# Aedes aegypti 5572308 (Beta lactamase domain)

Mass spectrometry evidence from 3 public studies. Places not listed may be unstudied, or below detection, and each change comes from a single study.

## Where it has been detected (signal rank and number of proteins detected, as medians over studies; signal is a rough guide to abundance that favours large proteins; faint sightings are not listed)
* Aag-2 cells — #130 of 1400 (1 study)
* Aag-2 cells (Aedes aegypti with Chikungunya virus) — #130 of 1300 (1 study)
* larva — #390 of 860 (1 study)
* testis (Aedes aegypti with Wolbachia pipientis) — #1600 of 2400 (1 study)